Title: WD repeat-containing protein 91 (WDR91), Sus scrofa [F1SNI1]

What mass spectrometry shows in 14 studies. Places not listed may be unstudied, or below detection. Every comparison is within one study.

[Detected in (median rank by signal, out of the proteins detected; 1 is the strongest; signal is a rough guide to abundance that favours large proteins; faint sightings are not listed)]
• granulosa cells | rank 1800 of 4300 (1 study)
• lung | rank 2400 of 4600 (1 study)
• lung lower lobe | rank 2100 of 3200 (1 study)
• cerebral cortex | rank 2500 of 4600 (1 study)
• lung | rank 3200 of 6100 (1 study)
• endometrium | rank 3200 of 5100 (1 study)
• pancreas | rank 3600 of 6500 (2 studies, 3300 to 3800)
• anterior pituitary cells | rank 3700 of 6400 (1 study)
• caudate nucleus | rank 3300 of 5100 (1 study)
• left atrium | rank 3300 of 5200 (1 study)
• left ventricle | rank 3300 of 5000 (1 study)
• liver | rank 3600 of 5600 (1 study)
• right atrium | rank 3500 of 5200 (1 study)
• right ventricle | rank 3500 of 5000 (1 study)
• pancreatic ductal organoids | rank 5700 of 8300 (1 study)

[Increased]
• skeletal muscle (tibialis cranialis) of 3.5-month-old pigs | Duchenne muscular dystrophy model (DMD exon 52 deletion) vs wild type | 1.6-fold (n=3)

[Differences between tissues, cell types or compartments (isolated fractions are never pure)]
• gastrointestinal mucus of adult pig | jejunum vs proximal colon | 1.6-fold higher (n=3)